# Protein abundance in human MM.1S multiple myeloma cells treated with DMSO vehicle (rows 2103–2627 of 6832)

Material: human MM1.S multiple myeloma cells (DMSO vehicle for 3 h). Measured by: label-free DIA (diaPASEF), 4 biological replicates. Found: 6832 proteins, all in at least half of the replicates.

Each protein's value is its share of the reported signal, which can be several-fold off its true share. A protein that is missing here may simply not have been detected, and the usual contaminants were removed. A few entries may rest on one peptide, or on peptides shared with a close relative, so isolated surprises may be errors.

Symbol	Protein id	Share (ppm)
CUL2	Q13617	76
NAPRT	Q6XQN6	76
DCAF6	Q58WW2	76
DOCK8	Q8NF50	76
ADH5	P11766	76
SMS	P52788	76
TMED1	Q13445	76
NFYB	P25208	76
PHPT1	Q9NRX4	76
EMD	P50402	76
NFYC	Q13952	76
RRP1B	Q14684	76
ZW10	O43264	76
NUDT8	Q8WV74	76
IMPA1	P29218	76
GMPPA	Q96IJ6	76
GBE1	Q04446	76
TBRG4	Q969Z0	76
NDUFS6	O75380	76
NECTIN1	Q15223	76
DDX23	Q9BUQ8	76
ADISSP	Q9GZN8	76
MARCHF2	Q9P0N8	76
CNBP	P62633	76
SYTL5	Q8TDW5	76
HSPA13	P48723	75
BRIX1	Q8TDN6	75
STK10	O94804	75
NCOA5	Q9HCD5	75
TYMS	P04818	75
SLC25A13	Q9UJS0	75
HCCS	P53701	75
PSAP	P07602	75
ATP6V1C1	P21283	75
MSTO1	Q9BUK6	75
PLPBP	O94903	75
VPS39	Q96JC1	75
RUFY1	Q96T51	75
GOLPH3	Q9H4A6	75
PHF6	Q8IWS0	74
NRF1	Q16656	74
RNASEH2A	O75792	74
PITRM1	Q5JRX3	74
MCTS1	Q9ULC4	74
NIP7	Q9Y221	74
EXOSC8	Q96B26	74
FAM162A	Q96A26	74
NSA2	O95478	74
FOXK1	P85037	74
RHEB	Q15382	74
FAM161A	Q3B820	74
CCR1	P32246	74
SDF4	Q9BRK5	74
NT5C3A	Q9H0P0	74
DPM3	Q9P2X0	74
NEK4	P51957	74
AMDHD2	Q9Y303	74
UBE2O	Q9C0C9	74
SNRPB2	P08579	74
DNAJB6	O75190	74
CPSF3	Q9UKF6	74
HS1BP3	Q53T59	74
DNAJC19	Q96DA6	74
LRRC40	Q9H9A6	74
HMGN5	P82970	74
MRPS26	Q9BYN8	74
EXOSC7	Q15024	73
TBC1D10B	Q4KMP7	73
KCNAB2	Q13303	73
NTPCR	Q9BSD7	73
EIF2D	P41214	73
SCAF4	O95104	73
AGTRAP	Q6RW13	73
UCK2	Q9BZX2	73
ARF6	P62330	73
KDM2A	Q9Y2K7	73
CHCHD4	Q8N4Q1	73
CARMIL1	Q5VZK9	73
TMEM30A	Q9NV96	73
VPS45	Q9NRW7	73
H3-7	Q5TEC6	73
JAK1	P23458	73
TIMM23	O14925	72
KNTC1	P50748	72
ZYX	Q15942	72
RASSF5	Q8WWW0	72
DNAJC1	Q96KC8	72
AUH	Q13825	72
ACACA	Q13085	72
STAT2	P52630	72
METTL1	Q9UBP6	72
DCAF7	P61962	72
RRP15	Q9Y3B9	72
PPP1R8	Q12972	72
LEO1	Q8WVC0	72
BCAT2	O15382	72
HIBADH	P31937	72
MTA1	Q13330	72
RBX1	P62877	72
PPP1R2	P41236	72
ARFIP1	P53367	72
NDUFA7	O95182	72
AAAS	Q9NRG9	71
VKORC1	Q9BQB6	71
OXSM	Q9NWU1	71
PSMC1	P62191	71
PKN1	Q16512	71
TMOD1	P28289	71
HSPA1L	P34931	71
COA3	Q9Y2R0	71
TXNL4A	P83876	71
CBR3	O75828	71
RAB24	Q969Q5	71
CARM1	Q86X55	71
ASF1B	Q9NVP2	71
TUBB3	Q13509	71
PLA2G15	Q8NCC3	71
GET4	Q7L5D6	71
NOSIP	Q9Y314	71
PLA2G4A	P47712	71
NOB1	Q9ULX3	70
LILRB4	Q8NHJ6	70
LAPTM5	Q13571	70
RAF1	P04049	70
SAP30BP	Q9UHR5	70
CCDC47	Q96A33	70
HMGN1	P05114	70
CREB1	P16220	70
EPB41L2	O43491	70
PBRM1	Q86U86	70
SULT1A3/SULT1A4	P0DMM9	70
SNRNP27	Q8WVK2	70
NCLN	Q969V3	70
SKIC2	Q15477	69
MOB3A	Q96BX8	69
GGT1	P19440	69
FXN	Q16595	69
PTPN7	P35236	69
RALA	P11233	69
NUP35	Q8NFH5	69
MAD2L1	Q13257	69
WDR75	Q8IWA0	69
PRKD2	Q9BZL6	69
GLCCI1	Q86VQ1	69
SUPT6H	Q7KZ85	69
CMC2	Q9NRP2	69
PPP1R18	Q6NYC8	69
CEP104	O60308	69
EMC1	Q8N766	69
ACP2	P11117	69
TMED2	Q15363	69
FTO	Q9C0B1	69
VPS25	Q9BRG1	69
NCKAP1L	P55160	69
ZBTB8OS	Q8IWT0	69
PML	P29590	69
SCFD1	Q8WVM8	69
MRPL16	Q9NX20	69
NCAPG	Q9BPX3	68
MLEC	Q14165	68
LRRN2	O75325	68
MRPL40	Q9NQ50	68
SPR	P35270	68
HLA-DRB1	P01911	68
RFT1	Q96AA3	68
MCAT	Q8IVS2	68
CD46	P15529	68
PNN	Q9H307	68
NUP205	Q92621	68
TXNDC9	O14530	68
THOC2	Q8NI27	68
MRPS5	P82675	68
EEA1	Q15075	68
KRAS	P01116	68
STXBP2	Q15833	68
HLA-H	P01893	68
UBL4A	P11441	68
SNAP23	O00161	68
ALAD	P13716	68
LIME1	Q9H400	68
IRF2BP2	Q7Z5L9	68
ITPA	Q9BY32	68
TXNDC11	Q6PKC3	68
CHMP2A	O43633	68
STRN	O43815	67
TFB2M	Q9H5Q4	67
CCNK	O75909	67
WDR36	Q8NI36	67
COX20	Q5RI15	67
CUTC	Q9NTM9	67
LIN7A	O14910	67
NUDT3	O95989	67
WDR74	Q6RFH5	67
KHDRBS3	O75525	67
GEMIN5	Q8TEQ6	67
MALT1	Q9UDY8	67
ARID3B	Q8IVW6	67
EIF2B3	Q9NR50	67
DERPC	P0CG12	67
VPS26B	Q4G0F5	67
PODXL	O00592	67
ARID1A	O14497	67
POLDIP3	Q9BY77	67
PEX11B	O96011	67
PTGES2	Q9H7Z7	67
RNF114	Q9Y508	67
POLE4	Q9NR33	67
RPS6KA3	P51812	67
AQR	O60306	67
HSF1	Q00613	66
DRG2	P55039	66
TST	Q16762	66
PCYT2	Q99447	66
UQCRQ	O14949	66
ZC3HC1	Q86WB0	66
MRPS35	P82673	66
RHOT2	Q8IXI1	66
FUBP3	Q96I24	66
ISCU	Q9H1K1	66
MRRF	Q96E11	66
GATD1	Q8NB37	66
RABEP2	Q9H5N1	66
TSG101	Q99816	66
LIMS1	P48059	66
AKAP8	O43823	66
SCAMP4	Q969E2	66
SRP72	O76094	66
RASA1	P20936	66
DHODH	Q02127	66
DOK2	O60496	66
ICAM2	P13598	65
FDXR	P22570	65
MICAL1	Q8TDZ2	65
STRBP	Q96SI9	65
NOP53	Q9NZM5	65
MYO5A	Q9Y4I1	65
KRTCAP2	Q8N6L1	65
NUP37	Q8NFH4	65
TMEM165	Q9HC07	65
KDM5C	P41229	65
PCYOX1	Q9UHG3	65
BIRC6	Q9NR09	65
ZNF622	Q969S3	65
MPP1	Q00013	65
HLA-F	P30511	65
DRAP1	Q14919	65
PSPH	P78330	65
TBC1D15	Q8TC07	65
ARFGAP3	Q9NP61	65
UBE2J1	Q9Y385	65
NCAPD2	Q15021	65
ANKRD39	Q53RE8	65
HMCES	Q96FZ2	65
QKI	Q96PU8	65
RBBP6	Q7Z6E9	65
NUDT4	Q9NZJ9	65
PTPN2	P17706	65
EEFSEC	P57772	64
LNPK	Q9C0E8	64
INTS13	Q9NVM9	64
TRMT1	Q9NXH9	64
GATAD2A	Q86YP4	64
APOBEC3F	Q8IUX4	64
EXOSC6	Q5RKV6	64
LRWD1	Q9UFC0	64
OCIAD2	Q56VL3	64
POFUT1	Q9H488	64
XPO7	Q9UIA9	64
LAMA2	P24043	64
SPECC1	Q5M775	64
PTCD3	Q96EY7	64
H2AC21	Q8IUE6	63
TOM1	O60784	63
CAMK1D	Q8IU85	63
PARN	O95453	63
DCTD	P32321	63
HSP90AA4P	Q58FG1	63
RPP30	P78346	63
STK17B	O94768	63
USP37	Q86T82	63
AGPAT5	Q9NUQ2	63
PREB	Q9HCU5	63
LYPLAL1	Q5VWZ2	63
ANXA4	P09525	63
UBE2H	P62256	63
SNX6	Q9UNH7	63
AKAP9	Q99996	63
UQCRH	P07919	63
ACAD8	Q9UKU7	63
GPAA1	O43292	63
QTRT1	Q9BXR0	63
LTV1	Q96GA3	63
NDUFC2	O95298	63
NUDCD2	Q8WVJ2	63
EDEM3	Q9BZQ6	63
DCTN3	O75935	63
YTHDC1	Q96MU7	62
NDUFA6	P56556	62
TMEM126A	Q9H061	62
MRPL1	Q9BYD6	62
DNTTIP2	Q5QJE6	62
WDR4	P57081	62
HIGD1A	Q9Y241	62
CRNKL1	Q9BZJ0	62
SPEN	Q96T58	62
TEX264	Q9Y6I9	62
ENY2	Q9NPA8	62
NUP58	Q9BVL2	62
ZGRF1	Q86YA3	62
NMD3	Q96D46	62
RWDD4	Q6NW29	62
EVI2B	P34910	62
GPATCH11	Q8N954	62
VTI1A	Q96AJ9	62
STAG2	Q8N3U4	62
SNX12	Q9UMY4	62
MRPL55	Q7Z7F7	62
CHCHD1	Q96BP2	62
SPC24	Q8NBT2	62
STAM	Q92783	62
PANK4	Q9NVE7	61
RPIA	P49247	61
VPS33A	Q96AX1	61
WDR3	Q9UNX4	61
MRPS9	P82933	61
POLR1G	O15446	61
LPIN1	Q14693	61
ADPRS	Q9NX46	61
DNAJA4	Q8WW22	61
HBS1L	Q9Y450	61
EXOSC10	Q01780	61
SEC62	Q99442	61
VPS28	Q9UK41	61
ABHD11	Q8NFV4	61
FOXRED1	Q96CU9	61
ACAA1	P09110	61
MAGED2	Q9UNF1	61
GMFB	P60983	61
MTHFD1L	Q6UB35	61
XRCC4	Q13426	61
ASH2L	Q9UBL3	61
ACOT8	O14734	61
NUP160	Q12769	61
DEF6	Q9H4E7	61
CD70	P32970	61
MPRIP	Q6WCQ1	61
PSIP1	O75475	61
PSMG2	Q969U7	61
TBCC	Q15814	61
NACC1	Q96RE7	61
NUP85	Q9BW27	61
PPIE	Q9UNP9	61
MED15	Q96RN5	61
CMAS	Q8NFW8	61
CNOT3	O75175	61
ITM2C	Q9NQX7	60
TAP2	Q03519	60
NFU1	Q9UMS0	60
PSMB10	P40306	60
CIAO2A	Q9H5X1	60
PKP2	Q99959	60
MRPL20	Q9BYC9	60
JPT2	Q9H910	60
PCM1	Q15154	60
PDE6D	O43924	60
PPP6R3	Q5H9R7	60
DBR1	Q9UK59	60
GTF2F2	P13984	60
GAPVD1	Q14C86	60
AP3M1	Q9Y2T2	60
NUDCD3	Q8IVD9	60
GTF3C4	Q9UKN8	60
ANKFY1	Q9P2R3	60
FECH	P22830	60
ABHD16A	O95870	60
FGD4	Q96M96	60
MIEN1	Q9BRT3	60
RPRD2	Q5VT52	60
YKT6	O15498	60
RTCA	O00442	60
DHRS7	Q9Y394	59
C11orf68	Q9H3H3	59
COMMD3	Q9UBI1	59
PRPSAP2	O60256	59
RAB3GAP1	Q15042	59
GNL1	P36915	59
MED1	Q15648	59
UBE2Q1	Q7Z7E8	59
TNFAIP3	P21580	59
MCL1	Q07820	59
RPL36AL	Q969Q0	59
ELP3	Q9H9T3	59
ME1	P48163	59
MT-ND2	P03891	59
NUCB1	Q02818	59
MEF2D	Q14814	59
RUNX2	Q13950	59
IGBP1	P78318	59
PLCG2	P16885	59
CASP6	P55212	59
IST1	P53990	59
PICALM	Q13492	59
TRAPPC10	P48553	59
CCDC12	Q8WUD4	59
BOD1L1	Q8NFC6	59
CHLSN	Q9BRJ6	59
HGS	O14964	59
EPN1	Q9Y6I3	59
AHCYL2	Q96HN2	59
PHC3	Q8NDX5	59
EIF4E2	O60573	59
DOCK10	Q96BY6	59
MFGE8	Q08431	59
ADNP	Q9H2P0	59
UBLCP1	Q8WVY7	58
ABCG2	Q9UNQ0	58
USP8	P40818	58
PRKAR2A	P13861	58
SLAMF7	Q9NQ25	58
NDRG3	Q9UGV2	58
GPATCH4	Q5T3I0	58
RAP2B	P61225	58
SMIM20	Q8N5G0	58
NUP155	O75694	58
OSGEP	Q9NPF4	58
STAT3	P40763	58
NAT10	Q9H0A0	58
HOMER3	Q9NSC5	58
DCHS2	Q6V1P9	58
UBE2A	P49459	58
LCMT1	Q9UIC8	58
MAN1A1	P33908	58
RBM15	Q96T37	58
IKBKG	Q9Y6K9	58
SYMPK	Q92797	58
CSTF1	Q05048	58
TBC1D17	Q9HA65	57
WDR70	Q9NW82	57
IRGQ	Q8WZA9	57
PIGT	Q969N2	57
WBP2	Q969T9	57
STK39	Q9UEW8	57
ITGB1	P05556	57
COMT	P21964	57
TMEM205	Q6UW68	57
TRAM1	Q15629	57
PPME1	Q9Y570	57
NADK2	Q4G0N4	57
CCDC6	Q16204	57
HNRNPLL	Q8WVV9	57
NOC2L	Q9Y3T9	57
PPP6R1	Q9UPN7	57
UBE4A	Q14139	57
MRPS31	Q92665	57
PLOD3	O60568	57
DYNLRB1	Q9NP97	57
ERLEC1	Q96DZ1	57
NIT1	Q86X76	57
POLA2	Q14181	57
PEF1	Q9UBV8	57
PDCL3	Q9H2J4	57
DERA	Q9Y315	57
IL2RG	P31785	56
USP9X	Q93008	56
PRPSAP1	Q14558	56
CDIPT	O14735	56
FNBP4	Q8N3X1	56
POLD3	Q15054	56
MRPL28	Q13084	56
CDC123	O75794	56
NDUFB6	O95139	56
CARS2	Q9HA77	56
RMDN1	Q96DB5	56
NLN	Q9BYT8	56
ABCB6	Q9NP58	56
PALD1	Q9ULE6	56
TOX4	O94842	56
COX5A	P20674	56
TOLLIP	Q9H0E2	56
CHRAC1	Q9NRG0	56
UTP4	Q969X6	56
PRRC1	Q96M27	56
GNG7	O60262	56
NOL6	Q9H6R4	56
RAB4A	P20338	56
UBE3A	Q05086	56
STK38L	Q9Y2H1	56
DFFA	O00273	56
TXN2	Q99757	56
PYCR3	Q53H96	56
RFC3	P40938	56
FAR1	Q8WVX9	56
PFKFB2	O60825	56
CD37	P11049	56
PSMG3	Q9BT73	56
DNAJC10	Q8IXB1	56
MPHOSPH10	O00566	56
PIKFYVE	Q9Y2I7	56
DHX30	Q7L2E3	56
PDS5A	Q29RF7	56
LXN	Q9BS40	56
ANKRD44	Q8N8A2	55
UNC93B1	Q9H1C4	55
DIABLO	Q9NR28	55
ALG3	Q92685	55
LARP4	Q71RC2	55
HIGD2A	Q9BW72	55
POLD2	P49005	55
BABAM1	Q9NWV8	55
ESD	P10768	55
MTHFS	P49914	55
CDC16	Q13042	55
POLE3	Q9NRF9	55
BUD31	P41223	55
SMPD4	Q9NXE4	55
RP2	O75695	55
ERAL1	O75616	55
PSME3IP1	Q9GZU8	55
OGFOD1	Q8N543	55
LARP7	Q4G0J3	55
SMARCD2	Q92925	55
SLC25A12	O75746	55
CACUL1	Q86Y37	55
CC2D1A	Q6P1N0	55
GTF2A1	P52655	55